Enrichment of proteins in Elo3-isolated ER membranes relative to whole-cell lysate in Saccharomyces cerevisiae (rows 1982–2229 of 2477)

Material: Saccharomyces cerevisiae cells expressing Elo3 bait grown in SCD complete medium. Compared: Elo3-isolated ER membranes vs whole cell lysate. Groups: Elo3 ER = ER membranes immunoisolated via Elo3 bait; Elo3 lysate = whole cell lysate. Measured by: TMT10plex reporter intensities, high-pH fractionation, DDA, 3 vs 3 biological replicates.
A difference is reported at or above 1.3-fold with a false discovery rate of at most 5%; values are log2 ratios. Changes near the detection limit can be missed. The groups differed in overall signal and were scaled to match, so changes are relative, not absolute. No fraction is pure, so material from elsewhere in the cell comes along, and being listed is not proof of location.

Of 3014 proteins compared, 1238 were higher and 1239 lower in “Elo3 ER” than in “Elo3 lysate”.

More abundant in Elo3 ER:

| gene name | accession | description | log2 fold change | same direction in | q |
| --- | --- | --- | --- | --- | --- |
| RPL28 | P02406 | Large ribosomal subunit protein uL15 | +0.8 | 3/3 | 0.002 |
| ATG7 | P38862 | Ubiquitin-like modifier-activating enzyme ATG7 | +0.8 | 3/3 | 0.0004 |
| SBE22 | P38814 | Protein SBE22 | +0.8 | 3/3 | 0.001 |
| SEN1 | Q00416 | Helicase SEN1 | +0.8 | 3/3 | 0.0002 |
| APL5 | Q08951 | AP-3 complex subunit delta | +0.8 | 3/3 | 0.0004 |
| ATG2 | P53855 | Autophagy-related protein 2 | +0.8 | 3/3 | 0.0005 |
| VPS16 | Q03308 | Vacuolar protein sorting-associated protein 16 | +0.8 | 3/3 | 0.002 |
| GLE1 | Q12315 | mRNA export factor GLE1 | +0.8 | 3/3 | 0.0004 |
| MIL1 | P43564 | Probable lipase MIL1 | +0.8 | 3/3 | 0.0005 |
| SGD1 | Q06132 | Suppressor of glycerol defect protein 1 | +0.8 | 3/3 | 7e-05 |
| NUG1 | P40010 | Nuclear GTP-binding protein NUG1 | +0.8 | 3/3 | 0.001 |
| KIN1 | P13185 | Serine/threonine protein kinase KIN1 | +0.8 | 3/3 | 0.0001 |
| TCP1 | P12612 | T-complex protein 1 subunit alpha | +0.8 | 3/3 | 0.01 |
| MRPL22 | P53881 | Large ribosomal subunit protein uL22m | +0.8 | 3/3 | 0.001 |
| SRS2 | P12954 | ATP-dependent DNA helicase SRS2 | +0.8 | 3/3 | 0.0004 |
| IML1 | P47170 | Vacuolar membrane-associated protein IML1 | +0.8 | 3/3 | 0.0004 |
| CDC16 | P09798 | Anaphase-promoting complex subunit CDC16 | +0.8 | 3/3 | 0.0003 |
| RGD2 | P43556 | Rho-GTPase-activating protein RGD2 | +0.8 | 3/3 | 0.0005 |
| RGA2 | Q06407 | Rho-type GTPase-activating protein 2 | +0.8 | 3/3 | 0.0004 |
| YBP1 | P38315 | YAP1-binding protein 1 | +0.8 | 3/3 | 0.0009 |
| COG5 | P53951 | Conserved oligomeric Golgi complex subunit 5 | +0.8 | 3/3 | 0.0004 |
| RGA1 | P39083 | Rho-type GTPase-activating protein 1 | +0.8 | 3/3 | 0.0007 |
| SEC26 | P41810 | Coatomer subunit beta | +0.8 | 3/3 | 8e-05 |
| LRG1 | P35688 | Rho-GTPase-activating protein LRG1 | +0.8 | 3/3 | 0.0004 |
| SKT5 | P34226 | Chitin synthase regulator SKT5 | +0.8 | 3/3 | 9e-05 |
| SUA7 | P29055 | Transcription initiation factor IIB | +0.8 | 3/3 | 0.001 |
| PEX1 | P24004 | Peroxisomal ATPase PEX1 | +0.8 | 3/3 | 0.003 |
| SKI3 | P17883 | Superkiller protein 3 | +0.8 | 3/3 | 0.0001 |
| NUP53 | Q03790 | Nucleoporin NUP53 | +0.8 | 3/3 | 0.0004 |
| MIP1 | P15801 | DNA polymerase gamma | +0.8 | 3/3 | 0.0003 |
| GDE1 | Q02979 | Glycerophosphocholine phosphodiesterase GDE1 | +0.8 | 3/3 | 0.002 |
| SLY1 | P22213 | Protein SLY1 | +0.8 | 3/3 | 0.002 |
| SPB1 | P25582 | 27S pre-rRNA (guanosine(2922)-2'-O)-methyltransferase | +0.8 | 3/3 | 0.0002 |
| AMS1 | P22855 | Alpha-mannosidase | +0.8 | 3/3 | 0.0004 |
| KIN3 | P22209 | Serine/threonine-protein kinase KIN3 | +0.8 | 3/3 | 0.0002 |
| RPS4A | P0CX35 | Small ribosomal subunit protein eS4A | +0.8 | 3/3 | 0.01 |
| COG8 | Q04632 | Conserved oligomeric Golgi complex subunit 8 | +0.8 | 3/3 | 0.0003 |
| RIX7 | Q07844 | Ribosome biogenesis ATPase RIX7 | +0.8 | 3/3 | 0.005 |
| RIM15 | P43565 | Serine/threonine-protein kinase RIM15 | +0.8 | 3/3 | 0.0007 |
| EBS1 | Q03466 | Nonsense-mediated mRNA decay factor EBS1 | +0.8 | 3/3 | 0.0003 |
| SWE1 | P32944 | Mitosis inhibitor protein kinase SWE1 | +0.8 | 3/3 | 0.0003 |
| TAF1 | P46677 | Transcription initiation factor TFIID subunit 1 | +0.8 | 3/3 | 0.0004 |
| VPS9 | P54787 | Vacuolar protein sorting-associated protein 9 | +0.8 | 3/3 | 0.002 |
| PPZ1 | P26570 | Serine/threonine-protein phosphatase PP-Z1 | +0.7 | 3/3 | 0.0008 |
| BUD7 | Q08754 | Bud site selection protein 7 | +0.7 | 3/3 | 0.004 |
| ECM21 | P38167 | Protein ECM21 | +0.7 | 3/3 | 0.001 |
| EXO84 | P38261 | Exocyst complex component EXO84 | +0.7 | 3/3 | 0.0003 |
| JSN1 | P47135 | Protein JSN1 | +0.7 | 3/3 | 0.0007 |
| SPO14 | P36126 | Phospholipase D1 | +0.7 | 3/3 | 0.003 |
| YKR078W | P36158 | Uncharacterized protein YKR078W | +0.7 | 3/3 | 0.0007 |
| ADR1 | P07248 | Regulatory protein ADR1 | +0.7 | 3/3 | 0.001 |
| QCR2 | P07257 | Cytochrome b-c1 complex subunit 2, mitochondrial | +0.7 | 3/3 | 0.0007 |
| SCC2 | Q04002 | Sister chromatid cohesion protein 2 | +0.7 | 3/3 | 0.0004 |
| COR1 | P07256 | Cytochrome b-c1 complex subunit 1, mitochondrial | +0.7 | 3/3 | 0.0002 |
| RGD1 | P38339 | RHO GTPase-activating protein RGD1 | +0.7 | 3/3 | 0.0008 |
| SAC7 | P17121 | GTPase-activating protein SAC7 | +0.7 | 3/3 | 0.0003 |
| LYS12 | P40495 | Homoisocitrate dehydrogenase, mitochondrial | +0.7 | 3/3 | 0.001 |
| ASF2 | P32448 | Anti-silencing protein 2 | +0.7 | 3/3 | 0.003 |
| YPR089W | O13585 | Dilute domain-containing protein YPR089W | +0.7 | 3/3 | 0.001 |
| MSH3 | P25336 | DNA mismatch repair protein MSH3 | +0.7 | 3/3 | 0.0007 |
| SIN4 | P32259 | Mediator of RNA polymerase II transcription subunit 16 | +0.7 | 3/3 | 0.0003 |
| SAP185 | P40856 | SIT4-associating protein SAP185 | +0.7 | 3/3 | 0.0002 |
| FAU1 | P40099 | 5-formyltetrahydrofolate cyclo-ligase | +0.7 | 3/3 | 0.0008 |
| SWI1 | P09547 | SWI/SNF chromatin-remodeling complex subunit SWI1 | +0.7 | 3/3 | 0.002 |
| ARF2 | P19146 | ADP-ribosylation factor 2 | +0.7 | 3/3 | 0.0003 |
| CBK1 | P53894 | Serine/threonine-protein kinase CBK1 | +0.7 | 3/3 | 0.0003 |
| SST2 | P11972 | Protein SST2 | +0.7 | 3/3 | 0.0005 |
| RTP1 | Q12751 | RNA polymerase II assembly factor RTP1 | +0.7 | 3/3 | 0.0009 |
| ASG1 | P40467 | Activator of stress genes 1 | +0.7 | 3/3 | 0.0009 |
| RTC5 | Q12108 | Restriction of telomere capping protein 5 | +0.7 | 3/3 | 0.0006 |
| UFD4 | P33202 | Ubiquitin fusion degradation protein 4 | +0.7 | 3/3 | 0.0003 |
| SLT2 | Q00772 | Mitogen-activated protein kinase SLT2/MPK1 | +0.7 | 3/3 | 0.0009 |
| GTT1 | P40582 | Glutathione S-transferase 1 | +0.7 | 3/3 | 0.003 |
| NPA3 | P47122 | GPN-loop GTPase 1 | +0.7 | 3/3 | 0.0002 |
| CDC45 | Q08032 | Cell division control protein 45 | +0.7 | 3/3 | 0.003 |
| COG4 | Q06096 | Conserved oligomeric Golgi complex subunit 4 | +0.7 | 3/3 | 0.0008 |
| RTT107 | P38850 | Regulator of Ty1 transposition protein 107 | +0.7 | 3/3 | 0.0004 |
| YPK2 | P18961 | Serine/threonine-protein kinase YPK2/YKR2 | +0.7 | 3/3 | 0.002 |
| YPK1 | P12688 | Serine/threonine-protein kinase YPK1 | +0.7 | 3/3 | 0.0003 |
| CCR4 | P31384 | CCR4-Not complex 3'-5'-exoribonuclease subunit Ccr4 | +0.7 | 3/3 | 0.0007 |
| RGC1 | Q06108 | Regulator of the glycerol channel 1 | +0.7 | 3/3 | 0.001 |
| EKI1 | Q03764 | Ethanolamine kinase | +0.7 | 3/3 | 0.0007 |
| SCC4 | P40090 | MAU2 chromatid cohesion factor homolog | +0.7 | 3/3 | 0.0009 |
| SLH1 | P53327 | RQC trigger complex helicase SLH1 | +0.7 | 3/3 | 0.0003 |
| YCS4 | Q06156 | Condensin complex subunit 1 | +0.7 | 3/3 | 0.0007 |
| LOS1 | P33418 | Exportin-T | +0.7 | 3/3 | 0.02 |
| BIM1 | P40013 | Protein BIM1 | +0.7 | 3/3 | 0.0007 |
| GID7 | P25569 | GID complex subunit 7 | +0.7 | 3/3 | 0.0002 |
| AEP2 | P22136 | ATPase expression protein 2, mitochondrial | +0.7 | 3/3 | 0.004 |
| BCK1 | Q01389 | Serine/threonine-protein kinase BCK1/SLK1/SSP31 | +0.7 | 3/3 | 0.0005 |
| PCL6 | P40038 | PHO85 cyclin-6 | +0.7 | 3/3 | 0.0006 |
| LST4 | P34239 | Protein LST4 | +0.6 | 3/3 | 0.002 |
| ORC1 | P54784 | Origin recognition complex subunit 1 | +0.6 | 3/3 | 0.0005 |
| DAP1 | Q12091 | Damage response protein 1 | +0.6 | 3/3 | 0.005 |
| SNF5 | P18480 | SWI/SNF chromatin-remodeling complex subunit SNF5 | +0.6 | 3/3 | 0.003 |
| NPR1 | P22211 | Nitrogen permease reactivator protein | +0.6 | 3/3 | 0.0006 |
| CSE1 | P33307 | Importin alpha re-exporter | +0.6 | 3/3 | 0.0006 |
| KIP2 | P28743 | Kinesin-like protein KIP2 | +0.6 | 3/3 | 0.0004 |
| CDC28 | P00546 | Cyclin-dependent kinase 1 | +0.6 | 3/3 | 0.001 |
| URA2 | P07259 | Multifunctional protein URA2 | +0.6 | 3/3 | 0.004 |
| ATG20 | Q07528 | Autophagy-related protein 20 | +0.6 | 3/3 | 0.0004 |
| PHO81 | P17442 | Phosphate system positive regulatory protein PHO81 | +0.6 | 3/3 | 0.0007 |
| NEW1 | Q08972 | [NU+] prion formation protein 1 | +0.6 | 3/3 | 0.004 |
| YAP1801 | P38856 | Clathrin coat assembly protein AP180A | +0.6 | 3/3 | 0.0007 |
| UTP20 | P35194 | U3 small nucleolar RNA-associated protein 20 | +0.6 | 3/3 | 0.001 |
| SWI3 | P32591 | SWI/SNF complex subunit SWI3 | +0.6 | 3/3 | 0.0007 |
| GCN2 | P15442 | eIF-2-alpha kinase GCN2 | +0.6 | 3/3 | 0.0004 |
| STE11 | P23561 | Serine/threonine-protein kinase STE11 | +0.6 | 3/3 | 0.001 |
| GCD7 | P32502 | Translation initiation factor eIF2B subunit beta | +0.6 | 3/3 | 0.005 |
| MPH1 | P40562 | ATP-dependent DNA helicase MPH1 | +0.6 | 3/3 | 0.0008 |
| MDJ1 | P35191 | DnaJ homolog 1, mitochondrial | +0.6 | 3/3 | 0.008 |
| RAD50 | P12753 | DNA repair protein RAD50 | +0.6 | 3/3 | 0.0008 |
| PRY2 | P36110 | Protein PRY2 | +0.6 | 3/3 | 0.03 |
| IRR1 | P40541 | Cohesin subunit SCC3 | +0.6 | 3/3 | 0.0006 |
| DHR2 | P36009 | Probable ATP-dependent RNA helicase DHR2 | +0.6 | 3/3 | 0.005 |
| RRP3 | P38712 | ATP-dependent rRNA helicase RRP3 | +0.6 | 3/3 | 0.002 |
| RIM20 | Q12033 | pH-response regulator protein palA/RIM20 | +0.6 | 3/3 | 0.002 |
| MLH1 | P38920 | DNA mismatch repair protein MLH1 | +0.6 | 3/3 | 0.002 |
| SIZ1 | Q04195 | E3 SUMO-protein ligase SIZ1 | +0.6 | 3/3 | 0.004 |
| YPL150W | Q12152 | Putative serine/threonine-protein kinase YPL150W | +0.6 | 3/3 | 0.003 |
| RFC1 | P38630 | Replication factor C subunit 1 | +0.6 | 3/3 | 0.0007 |
| VPS15 | P22219 | Serine/threonine-protein kinase VPS15 | +0.6 | 3/3 | 0.01 |
| NIC96 | P34077 | Nucleoporin NIC96 | +0.6 | 3/3 | 0.0005 |
| TIM44 | Q01852 | Mitochondrial import inner membrane translocase subunit TIM44 | +0.6 | 3/3 | 0.02 |

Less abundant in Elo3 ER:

| symbol | accession | name | log2 fold change | same direction in | q |
| --- | --- | --- | --- | --- | --- |
| JIP5 | Q06214 | WD repeat-containing protein JIP5 | -0.8 | 3/3 | 0.0001 |
| YMR099C | Q03161 | Glucose-6-phosphate 1-epimerase | -0.8 | 3/3 | 0.0002 |
| MSS116 | P15424 | ATP-dependent RNA helicase MSS116, mitochondrial | -0.8 | 3/3 | 0.0003 |
| ARC35 | P53731 | Actin-related protein 2/3 complex subunit 2 | -0.8 | 3/3 | 0.003 |
| CCW14 | O13547 | Covalently-linked cell wall protein 14 | -0.8 | 3/3 | 0.007 |
| RAD52 | P06778 | DNA repair and recombination protein RAD52 | -0.8 | 3/3 | 0.006 |
| FAS2 | P19097 | Fatty acid synthase subunit alpha | -0.8 | 3/3 | 0.0006 |
| EGH1 | P40566 | Ergosteryl-beta-glucosidase | -0.8 | 3/3 | 0.0007 |
| AIM21 | P40563 | Altered inheritance of mitochondria protein 21 | -0.8 | 3/3 | 0.001 |
| MAD1 | P40957 | Spindle assembly checkpoint component MAD1 | -0.8 | 3/3 | 0.002 |
| NAM2 | P11325 | Leucine--tRNA ligase, mitochondrial | -0.8 | 3/3 | 0.0002 |
| RIB2 | Q12362 | Bifunctional protein RIB2 | -0.8 | 3/3 | 0.0009 |
| DUR1,2 | P32528 | Urea amidolyase | -0.8 | 3/3 | 0.02 |
| PGM1 | P33401 | Phosphoglucomutase 1 | -0.8 | 3/3 | 0.0002 |
| PNO1 | Q99216 | Pre-rRNA-processing protein PNO1 | -0.8 | 3/3 | 0.0002 |
| NAP1 | P25293 | Nucleosome assembly protein | -0.8 | 3/3 | 0.006 |
| SWI6 | P09959 | Regulatory protein SWI6 | -0.8 | 3/3 | 0.0003 |
| SRP72 | P38688 | Signal recognition particle subunit SRP72 | -0.8 | 3/3 | 0.0002 |
| JNM1 | P36224 | Nuclear migration protein JNM1 | -0.8 | 3/3 | 0.0007 |
| RRP7 | P25368 | Ribosomal RNA-processing protein 7 | -0.8 | 3/3 | 0.002 |
| SNX3 | Q08826 | Sorting nexin-3 | -0.8 | 3/3 | 0.002 |
| ARP9 | Q05123 | Actin-like protein ARP9 | -0.8 | 3/3 | 0.008 |
| SPT5 | P27692 | Transcription elongation factor SPT5 | -0.8 | 3/3 | 0.0002 |
| DCS1 | Q06151 | m7GpppX diphosphatase | -0.8 | 3/3 | 0.01 |
| TYW3 | P53177 | tRNA wybutosine-synthesizing protein 3 | -0.8 | 3/3 | 0.0007 |
| TPT1 | Q12272 | tRNA 2'-phosphotransferase | -0.8 | 3/3 | 0.0003 |
| YCR087C-A | P37263 | UPF0743 protein YCR087C-A | -0.8 | 3/3 | 0.004 |
| HIS2 | P38635 | Histidinol-phosphatase | -0.8 | 3/3 | 0.0006 |
| BDP1 | P46678 | Transcription factor TFIIIB component B'' | -0.8 | 3/3 | 0.0002 |
| ARP3 | P47117 | Actin-related protein 3 | -0.8 | 3/3 | 0.0009 |
| WWM1 | P43582 | WW domain-containing protein WWM1 | -0.8 | 3/3 | 0.0006 |
| NSA2 | P40078 | Ribosome biogenesis protein NSA2 | -0.8 | 3/3 | 0.001 |
| RAM2 | P29703 | Protein farnesyltransferase/geranylgeranyltransferase type-1 subunit alpha | -0.8 | 3/3 | 0.0009 |
| HSM3 | P38348 | DNA mismatch repair protein HSM3 | -0.8 | 3/3 | 0.01 |
| YPL225W | Q08971 | Protein PBDC1 homolog | -0.7 | 3/3 | 0.01 |
| RNR2 | P09938 | Ribonucleoside-diphosphate reductase small chain 1 | -0.7 | 3/3 | 0.007 |
| SIF2 | P38262 | SIR4-interacting protein SIF2 | -0.7 | 3/3 | 0.01 |
| PRP42 | Q03776 | U1 small nuclear ribonucleoprotein component PRP42 | -0.7 | 3/3 | 0.0004 |
| RPP0 | P05317 | Large ribosomal subunit protein uL10 | -0.7 | 3/3 | 0.0007 |
| CHS5 | Q12114 | Chitin biosynthesis protein CHS5 | -0.7 | 3/3 | 0.0003 |
| NIP7 | Q08962 | 60S ribosome subunit biogenesis protein NIP7 | -0.7 | 3/3 | 0.0009 |
| CDC12 | P32468 | Cell division control protein 12 | -0.7 | 3/3 | 0.0003 |
| OXP1 | P28273 | 5-oxoprolinase | -0.7 | 3/3 | 0.0001 |
| PDA1 | P16387 | Pyruvate dehydrogenase E1 component subunit alpha, mitochondrial | -0.7 | 3/3 | 0.002 |
| SVL3 | Q03088 | Styryl dye vacuolar localization protein 3 | -0.7 | 3/3 | 0.002 |
| MED4 | Q12343 | Mediator of RNA polymerase II transcription subunit 4 | -0.7 | 3/3 | 0.002 |
| NUP49 | Q02199 | Nucleoporin NUP49/NSP49 | -0.7 | 3/3 | 0.003 |
| BRN1 | P38170 | Condensin complex subunit 2 | -0.7 | 3/3 | 0.002 |
| TEF1 | P02994 | Elongation factor 1-alpha | -0.7 | 3/3 | 0.004 |
| ARP2 | P32381 | Actin-related protein 2 | -0.7 | 3/3 | 0.0008 |
| SHE3 | P38272 | SWI5-dependent HO expression protein 3 | -0.7 | 3/3 | 0.03 |
| GRX1 | P25373 | Glutaredoxin-1 | -0.7 | 3/3 | 0.0003 |
| RSC3 | Q06639 | Chromatin structure-remodeling complex protein RSC3 | -0.7 | 3/3 | 0.003 |
| PYK2 | P52489 | Pyruvate kinase 2 | -0.7 | 3/3 | 0.004 |
| ARD1 | P07347 | N-terminal acetyltransferase A complex catalytic subunit ARD1 | -0.7 | 3/3 | 0.0009 |
| ALY2 | P47029 | Arrestin-related trafficking adapter 3 | -0.7 | 3/3 | 0.0004 |
| HCH1 | P53834 | Hsp90 co-chaperone HCH1 | -0.7 | 3/3 | 0.0009 |
| MIT1 | P40002 | Transcriptional regulator MIT1 | -0.7 | 3/3 | 0.02 |
| RPA135 | P22138 | DNA-directed RNA polymerase I subunit RPA135 | -0.7 | 3/3 | 0.003 |
| LRS4 | Q04087 | Monopolin complex subunit LRS4 | -0.7 | 3/3 | 0.001 |
| TIF4632 | P39936 | Eukaryotic initiation factor 4F subunit p130 | -0.7 | 3/3 | 0.0006 |
| SNF4 | P12904 | 5'-AMP-activated protein kinase subunit gamma | -0.7 | 3/3 | 0.002 |
| RBG1 | P39729 | Ribosome-interacting GTPase 1 | -0.7 | 3/3 | 0.0009 |
| TRI1 | Q05024 | Protein TRI1 | -0.7 | 3/3 | 0.005 |
| RUB1 | Q03919 | NEDD8-like protein RUB1 | -0.7 | 3/3 | 0.005 |
| CNA1 | P23287 | Serine/threonine-protein phosphatase 2B catalytic subunit A1 | -0.7 | 3/3 | 0.0008 |
| COX12 | Q01519 | Cytochrome c oxidase subunit 12, mitochondrial | -0.7 | 3/3 | 0.006 |
| CMD1 | P06787 | Calmodulin | -0.7 | 3/3 | 0.03 |
| FPR1 | P20081 | FK506-binding protein 1 | -0.7 | 3/3 | 0.002 |
| YOR283W | Q12040 | Broad-specificity phosphatase YOR283W | -0.7 | 3/3 | 0.002 |
| MRPL8 | P22353 | Large ribosomal subunit protein bL17m | -0.7 | 3/3 | 0.003 |
| DUO1 | P53168 | DASH complex subunit DUO1 | -0.7 | 3/3 | 0.0006 |
| SNU13 | P39990 | 13 kDa ribonucleoprotein-associated protein | -0.7 | 3/3 | 0.004 |
| SLA1 | P32790 | Actin cytoskeleton-regulatory complex protein SLA1 | -0.7 | 3/3 | 0.0003 |
| YSH1 | Q06224 | Endoribonuclease YSH1 | -0.7 | 3/3 | 0.002 |
| CSR1 | Q06705 | Phosphatidylinositol transfer protein CSR1 | -0.7 | 3/3 | 0.0008 |
| RPA49 | Q01080 | DNA-directed RNA polymerase I subunit RPA49 | -0.7 | 3/3 | 0.005 |
| RAM1 | P22007 | Protein farnesyltransferase subunit beta | -0.7 | 3/3 | 0.009 |
| CDC8 | P00572 | Thymidylate kinase | -0.7 | 3/3 | 0.01 |
| RMT2 | Q03305 | Protein arginine N-methyltransferase 2 | -0.7 | 3/3 | 0.01 |
| ARP8 | Q12386 | Actin-like protein ARP8 | -0.7 | 3/3 | 0.007 |
| TAF4 | P50105 | Transcription initiation factor TFIID subunit 4 | -0.7 | 3/3 | 0.001 |
| ART10 | P18634 | Arrestin-related trafficking adapter 10 | -0.7 | 3/3 | 0.0008 |
| LSB3 | P43603 | LAS seventeen-binding protein 3 | -0.7 | 3/3 | 0.0003 |
| MRPL11 | P36521 | Large ribosomal subunit protein uL10m | -0.7 | 3/3 | 0.001 |
| YGL159W | P53110 | Uncharacterized protein YGL159W | -0.7 | 3/3 | 0.003 |
| KEL3 | Q08979 | Kelch repeat-containing protein 3 | -0.7 | 3/3 | 0.002 |
| UBC1 | P21734 | Ubiquitin-conjugating enzyme E2 1 | -0.7 | 3/3 | 0.001 |
| UBP12 | P39538 | Ubiquitin carboxyl-terminal hydrolase 12 | -0.7 | 3/3 | 0.007 |
| VPS74 | Q06385 | Vacuolar protein sorting-associated protein 74 | -0.7 | 3/3 | 0.004 |
| RIB1 | P38066 | GTP cyclohydrolase-2 | -0.7 | 3/3 | 0.004 |
| UBR1 | P19812 | E3 ubiquitin-protein ligase UBR1 | -0.7 | 3/3 | 0.0002 |
| RPO31 | P04051 | DNA-directed RNA polymerase III subunit RPC1 | -0.7 | 3/3 | 0.0004 |
| HRK1 | Q08732 | Serine/threonine-protein kinase HRK1 | -0.7 | 3/3 | 0.0007 |
| YKU70 | P32807 | ATP-dependent DNA helicase II subunit 1 | -0.7 | 3/3 | 0.001 |
| RPL20A | P0CX23 | Large ribosomal subunit protein eL20A | -0.6 | 3/3 | 0.03 |
| EXG1 | P23776 | Glucan 1,3-beta-glucosidase I/II | -0.6 | 3/3 | 0.002 |
| ATG42 | P38109 | Vacuolar serine-type carboxypeptidase ATG42 | -0.6 | 3/3 | 0.003 |
| MRPL38 | P35996 | Large ribosomal subunit protein uL14m | -0.6 | 3/3 | 0.003 |
| URA7 | P28274 | CTP synthase 1 | -0.6 | 3/3 | 0.0005 |
| FUB1 | P25659 | Silencing boundary-establishment protein FUB1 | -0.6 | 3/3 | 0.005 |
| PRS1 | P32895 | Ribose-phosphate pyrophosphokinase 1 | -0.6 | 3/3 | 0.02 |
| ECM16 | Q04217 | Probable ATP-dependent RNA helicase DHR1 | -0.6 | 3/3 | 0.004 |
| COQ9 | Q05779 | Ubiquinone biosynthesis protein COQ9, mitochondrial | -0.6 | 3/3 | 0.002 |
| FRQ1 | Q06389 | Calcium-binding protein NCS-1 | -0.6 | 3/3 | 0.002 |
| SPE2 | P21182 | S-adenosylmethionine decarboxylase proenzyme | -0.6 | 3/3 | 0.0009 |
| DCD1 | P06773 | Deoxycytidylate deaminase | -0.6 | 3/3 | 0.005 |
| YRB2 | P40517 | Ran-specific GTPase-activating protein 2 | -0.6 | 3/3 | 0.007 |
| COQ3 | P27680 | Ubiquinone biosynthesis O-methyltransferase, mitochondrial | -0.6 | 3/3 | 0.001 |
| ASH1 | P34233 | Transcriptional regulatory protein ASH1 | -0.6 | 3/3 | 0.008 |
| LAT1 | P12695 | Dihydrolipoyllysine-residue acetyltransferase component of pyruvate dehydrogenase complex, mitochondrial | -0.6 | 3/3 | 0.01 |
| RAT1 | Q02792 | 5'-3' exoribonuclease 2 | -0.6 | 3/3 | 0.004 |
| RPN3 | P40016 | 26S proteasome regulatory subunit RPN3 | -0.6 | 3/3 | 0.007 |
| LAS21 | P40367 | GPI ethanolamine phosphate transferase 2 | -0.6 | 3/3 | 0.0008 |
| KTI12 | P34253 | Protein KTI12 | -0.6 | 3/3 | 0.003 |
| CYC8 | P14922 | General transcriptional corepressor CYC8 | -0.6 | 3/3 | 0.0005 |
| DIM1 | P41819 | Dimethyladenosine transferase | -0.6 | 3/3 | 0.003 |
| PAH1 | P32567 | Phosphatidic acid phosphohydrolase 1 | -0.6 | 3/3 | 0.001 |
| IMO32 | P53219 | Probable alcohol acetyltransferase | -0.6 | 3/3 | 0.004 |
| BUL1 | P48524 | Ubiquitin ligase-binding protein BUL1 | -0.6 | 3/3 | 0.003 |
| NNF1 | P47149 | Kinetochore-associated protein NNF1 | -0.6 | 3/3 | 0.005 |
| HSP42 | Q12329 | Heat shock protein 42 | -0.6 | 3/3 | 0.04 |
| NPL4 | P33755 | Nuclear protein localization protein 4 | -0.6 | 3/3 | 0.004 |
| RNT1 | Q02555 | Ribonuclease 3 | -0.6 | 3/3 | 0.0003 |